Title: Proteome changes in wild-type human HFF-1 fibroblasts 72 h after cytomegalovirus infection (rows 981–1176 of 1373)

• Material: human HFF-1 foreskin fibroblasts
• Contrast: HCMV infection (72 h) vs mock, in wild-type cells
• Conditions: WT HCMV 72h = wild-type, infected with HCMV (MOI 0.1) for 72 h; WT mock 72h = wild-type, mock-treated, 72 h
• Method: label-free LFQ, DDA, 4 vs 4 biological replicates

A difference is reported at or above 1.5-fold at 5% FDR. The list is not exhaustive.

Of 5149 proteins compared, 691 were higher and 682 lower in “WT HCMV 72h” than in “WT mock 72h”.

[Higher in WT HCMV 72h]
Gene,Name,Factor
GRB2,Growth factor receptor-bound protein 2,1.6x
PHACTR4,Phosphatase and actin regulator 4,1.6x
FAM162A,Protein FAM162A,1.6x
UBR7,Putative E3 ubiquitin-protein ligase UBR7,1.6x
RASSF1,Ras association domain-containing protein 1,1.6x
PDHX,"Pyruvate dehydrogenase protein X component, mitochondrial",1.6x
DHRS7,Dehydrogenase/reductase SDR family member 7,1.6x
FEN1,Flap endonuclease 1,1.6x
NT5E,5'-nucleotidase,1.6x
CYCS,Cytochrome c,1.6x
IFIT5,Interferon-induced protein with tetratricopeptide repeats 5,1.6x
SLC35E1,Solute carrier family 35 member E1,1.6x
STEAP3,Metalloreductase STEAP3,1.6x
TOMM7,Mitochondrial import receptor subunit TOM7 homolog,1.6x
AHCTF1,Protein ELYS,1.6x
ACADM,"Medium-chain specific acyl-CoA dehydrogenase, mitochondrial",1.6x
HEATR1,HEAT repeat-containing protein 1,1.6x
UTP15,U3 small nucleolar RNA-associated protein 15 homolog,1.6x
SYNE2,Nesprin-2,1.6x
GALNT6,Polypeptide N-acetylgalactosaminyltransferase 6,1.6x
SLC4A7,Sodium bicarbonate cotransporter 3,1.6x
MRM1,"rRNA methyltransferase 1, mitochondrial",1.6x
DHX8,ATP-dependent RNA helicase DHX8,1.6x
GTPBP10,GTP-binding protein 10,1.6x
COX6A1,"Cytochrome c oxidase subunit 6A1, mitochondrial",1.6x
CNP,"2',3'-cyclic-nucleotide 3'-phosphodiesterase",1.6x
HSPE1,"10 kDa heat shock protein, mitochondrial",1.6x
RIOX1,Ribosomal oxygenase 1,1.6x
POMP,Proteasome maturation protein,1.6x
MRPS27,Small ribosomal subunit protein mS27,1.6x
CLCN7,H(+)/Cl(-) exchange transporter 7,1.6x
RNF2,E3 ubiquitin-protein ligase RING2,1.6x
NDUFA6,NADH dehydrogenase [ubiquinone] 1 alpha subcomplex subunit 6,1.6x
ISY1,Pre-mRNA-splicing factor ISY1 homolog,1.6x
RNF213,E3 ubiquitin-protein ligase RNF213,1.6x
PMPCA,Mitochondrial-processing peptidase subunit alpha,1.6x
DCUN1D5,DCN1-like protein 5,1.6x
RNGTT,mRNA-capping enzyme,1.6x
ETFDH,"Electron transfer flavoprotein-ubiquinone oxidoreductase, mitochondrial",1.6x
HAX1,HCLS1-associated protein X-1,1.6x
ACSL3,Fatty acid CoA ligase Acsl3,1.6x
HDHD5,Haloacid dehalogenase-like hydrolase domain-containing 5,1.6x
BAZ1B,Tyrosine-protein kinase BAZ1B,1.6x
UTP6,U3 small nucleolar RNA-associated protein 6 homolog,1.6x
PPOX,Protoporphyrinogen oxidase,1.6x
MCM3,DNA replication licensing factor MCM3,1.6x
NFU1,"NFU1 iron-sulfur cluster scaffold homolog, mitochondrial",1.6x
NDUFS6,"NADH dehydrogenase [ubiquinone] iron-sulfur protein 6, mitochondrial",1.6x
UBA7,Ubiquitin-like modifier-activating enzyme 7,1.6x
BOP1,Ribosome biogenesis protein BOP1,1.6x
POLR1D,DNA-directed RNA polymerases I and III subunit RPAC2,1.6x
HSPB8,Heat shock protein beta-8,1.6x
DLAT,"Dihydrolipoyllysine-residue acetyltransferase component of pyruvate dehydrogenase complex, mitochondrial",1.6x
NOMO1,BOS complex subunit NOMO1,1.6x
GFM2,"Ribosome-releasing factor 2, mitochondrial",1.6x
CPSF7,Cleavage and polyadenylation specificity factor subunit 7,1.6x
POLR2D,DNA-directed RNA polymerase II subunit RPB4,1.6x
CEBPZ,CCAAT/enhancer-binding protein zeta,1.6x
MMGT1,ER membrane protein complex subunit 5,1.6x
SLIRP,"SRA stem-loop-interacting RNA-binding protein, mitochondrial",1.6x
DES,Desmin,1.6x
PES1,Pescadillo homolog,1.6x
CRNKL1,Crooked neck-like protein 1,1.6x
CYB5A,Cytochrome b5,1.6x
CD2BP2,CD2 antigen cytoplasmic tail-binding protein 2,1.6x
NFRKB,Nuclear factor related to kappa-B-binding protein,1.6x
NDUFB1,NADH dehydrogenase [ubiquinone] 1 beta subcomplex subunit 1,1.6x
PRORP,Mitochondrial ribonuclease P catalytic subunit,1.6x
ABCB7,"Iron-sulfur clusters transporter ABCB7, mitochondrial",1.6x
SLC25A16,Solute carrier family 25 member 16,1.6x
ITGA5,Integrin alpha-5,1.6x
MCCC1,"Methylcrotonoyl-CoA carboxylase subunit alpha, mitochondrial",1.6x
NDFIP1,NEDD4 family-interacting protein 1,1.6x
TRMT6,tRNA (adenine(58)-N(1))-methyltransferase non-catalytic subunit TRM6,1.6x
SLC4A1AP,Kanadaptin,1.6x
CMTR1,Cap-specific mRNA (nucleoside-2'-O-)-methyltransferase 1,1.6x
CWC22,Pre-mRNA-splicing factor CWC22 homolog,1.6x
RBM7,RNA-binding protein 7,1.6x
MYBBP1A,Myb-binding protein 1A,1.6x
RBM15,RNA-binding protein 15,1.6x
ITPR3,"Inositol 1,4,5-trisphosphate-gated calcium channel ITPR3",1.6x
MKLN1,Muskelin,1.6x
PEDS1,Plasmanylethanolamine desaturase 1,1.6x
ALG1,Chitobiosyldiphosphodolichol beta-mannosyltransferase,1.6x
SUN1,SUN domain-containing protein 1,1.6x
POGLUT1,Protein O-glucosyltransferase 1,1.6x
SMURF2,E3 ubiquitin-protein ligase SMURF2,1.6x
ECSIT,"Evolutionarily conserved signaling intermediate in Toll pathway, mitochondrial",1.6x
MRPS15,Small ribosomal subunit protein uS15m,1.6x
ZC3H18,Zinc finger CCCH domain-containing protein 18,1.6x
MRPL50,Large ribosomal subunit protein mL50,1.6x
RBM4,RNA-binding protein 4,1.6x
MTA2,Metastasis-associated protein MTA2,1.6x
NXF1,Nuclear RNA export factor 1,1.6x
SMARCC1,SWI/SNF complex subunit SMARCC1,1.6x
TMEM201,Transmembrane protein 201,1.6x
ZC3H13,Zinc finger CCCH domain-containing protein 13,1.6x
SELENOT,Thioredoxin reductase-like selenoprotein T,1.6x

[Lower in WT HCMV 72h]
Gene name,Protein,Factor
YARS1,"Tyrosine--tRNA ligase, cytoplasmic",1.7x
UGDH,UDP-glucose 6-dehydrogenase,1.6x
CCDC6,Coiled-coil domain-containing protein 6,1.6x
CARS1,"Cysteine--tRNA ligase, cytoplasmic",1.6x
NHLRC2,NHL repeat-containing protein 2,1.6x
CDIPT,CDP-diacylglycerol--inositol 3-phosphatidyltransferase,1.6x
RABEPK,Rab9 effector protein with kelch motifs,1.6x
TRIM2,Tripartite motif-containing protein 2,1.6x
RSU1,Ras suppressor protein 1,1.6x
TNKS1BP1,182 kDa tankyrase-1-binding protein,1.6x
ZNF512,Zinc finger protein 512,1.6x
ASAP1,"Arf-GAP with SH3 domain, ANK repeat and PH domain-containing protein 1",1.6x
IFT27,Intraflagellar transport protein 27 homolog,1.6x
UGP2,UTP--glucose-1-phosphate uridylyltransferase,1.6x
SKIC2,Superkiller complex protein 2,1.6x
GPX8,Probable glutathione peroxidase 8,1.6x
CPPED1,Serine/threonine-protein phosphatase CPPED1,1.6x
AKT3,RAC-gamma serine/threonine-protein kinase,1.6x
THY1,Thy-1 membrane glycoprotein,1.6x
CD47,Leukocyte surface antigen CD47,1.6x
TBCC,Tubulin-specific chaperone C,1.6x
NIT1,Deaminated glutathione amidase,1.6x
GMDS,"GDP-mannose 4,6 dehydratase",1.6x
SH3BGRL3,SH3 domain-binding glutamic acid-rich-like protein 3,1.6x
HDLBP,Vigilin,1.6x
STAT5B,Signal transducer and activator of transcription 5B,1.6x
CAPNS1,Calpain small subunit 1,1.6x
ARHGEF12,Rho guanine nucleotide exchange factor 12,1.6x
FSTL1,Follistatin-related protein 1,1.6x
HYPK,Huntingtin-interacting protein K,1.6x
ARPP19,cAMP-regulated phosphoprotein 19,1.6x
FZD2,Frizzled-2,1.6x
CAVIN3,Caveolae-associated protein 3,1.6x
ADA,Adenosine deaminase,1.6x
SEMA5A,Semaphorin-5A,1.6x
HSPA2,Heat shock-related 70 kDa protein 2,1.6x
ARHGEF17,Rho guanine nucleotide exchange factor 17,1.6x
GNAI2,Guanine nucleotide-binding protein G(i) subunit alpha-2,1.6x
BIN1,Myc box-dependent-interacting protein 1,1.6x
ARB2A,Cotranscriptional regulator ARB2A,1.6x
SWAP70,Switch-associated protein 70,1.6x
ANK1,Ankyrin-1,1.6x
ATG7,Ubiquitin-like modifier-activating enzyme ATG7,1.6x
TUBB2A,Tubulin beta-2A chain,1.6x
RAP1GDS1,Rap1 GTPase-GDP dissociation stimulator 1,1.6x
ME1,NADP-dependent malic enzyme,1.6x
UTRN,Utrophin,1.6x
PDAP1,28 kDa heat- and acid-stable phosphoprotein,1.6x
NANS,N-acetylneuraminate-9-phosphate synthase,1.6x
MME,Neprilysin,1.6x
DBI,Acyl-CoA-binding protein,1.6x
PDZD11,PDZ domain-containing protein 11,1.6x
PPP1R3D,Protein phosphatase 1 regulatory subunit 3D,1.6x
EPB41L1,Band 4.1-like protein 1,1.6x
SNX17,Sorting nexin-17,1.6x
VEZF1,Vascular endothelial zinc finger 1,1.6x
CRYAB,Alpha-crystallin B chain,1.6x
MOB1A,MOB kinase activator 1A,1.6x
P4HA2,Prolyl 4-hydroxylase subunit alpha-2,1.6x
UCHL1,Ubiquitin carboxyl-terminal hydrolase isozyme L1,1.6x
ROCK2,Rho-associated protein kinase 2,1.6x
ASMTL,Probable bifunctional dTTP/UTP pyrophosphatase/methyltransferase protein,1.6x
MAPK1,Mitogen-activated protein kinase 1,1.6x
TUBB6,Tubulin beta-6 chain,1.6x
LZIC,Protein LZIC,1.6x
RAI14,Ankycorbin,1.6x
TBC1D9B,TBC1 domain family member 9B,1.6x
GPX1,Glutathione peroxidase 1,1.6x
AKR1A1,Aldo-keto reductase family 1 member A1,1.6x
ANXA7,Annexin A7,1.6x
TMOD3,Tropomodulin-3,1.6x
STMN1,Stathmin,1.6x
RTCA,RNA 3'-terminal phosphate cyclase,1.6x
GLIPR2,Golgi-associated plant pathogenesis-related protein 1,1.6x
SDC1,Syndecan-1,1.6x
TBCEL,Tubulin-specific chaperone cofactor E-like protein,1.6x
ALDH1L2,Mitochondrial 10-formyltetrahydrofolate dehydrogenase,1.6x
MSN,Moesin,1.6x
C11orf54,Ester hydrolase C11orf54,1.6x
MRC2,C-type mannose receptor 2,1.6x
CHMP2A,Charged multivesicular body protein 2a,1.6x
SEC31A,Protein transport protein Sec31A,1.6x
ARHGDIA,Rho GDP-dissociation inhibitor 1,1.6x
ABCC1,Multidrug resistance-associated protein 1,1.6x
APOBEC3C,DNA dC->dU-editing enzyme APOBEC-3C,1.6x
MRI1,Methylthioribose-1-phosphate isomerase,1.6x
PLEKHO2,Pleckstrin homology domain-containing family O member 2,1.6x
ABCC3,ATP-binding cassette sub-family C member 3,1.6x
ACTG1,"Actin, cytoplasmic 2",1.6x
LENG8,Leukocyte receptor cluster member 8,1.6x
NIBAN2,Protein Niban 2,1.6x
YWHAQ,14-3-3 protein theta,1.6x
CAV1,Caveolin-1,1.6x
SMAD2,Mothers against decapentaplegic homolog 2,1.6x
DNAJB4,DnaJ homolog subfamily B member 4,1.6x
RNF214,RING finger protein 214,1.6x
SNX5,Sorting nexin-5,1.6x
CAPG,Macrophage-capping protein,1.6x